## Rattus norvegicus MAF bZIP transcription factor F (Maff)

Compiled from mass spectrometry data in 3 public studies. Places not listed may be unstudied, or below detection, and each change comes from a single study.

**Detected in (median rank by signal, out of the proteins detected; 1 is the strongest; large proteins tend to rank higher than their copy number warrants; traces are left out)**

• R28 cells [#2000 of 4200 (1 study)]

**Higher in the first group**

• 3 h after oleic acid vs before treatment [lung tissue of rats]: 2.2x (n=3)
• 6 h after oleic acid vs before treatment [lung tissue of rats]: 2.8x (n=3)
• iE-DAP (24 h) vs untreated [rat alveolar macrophage NR8383 cells]: 2.1x (n=4)
• iE-DAP with CDX vs iE-DAP alone [rat alveolar macrophage NR8383 cells]: 2.8x (n=4)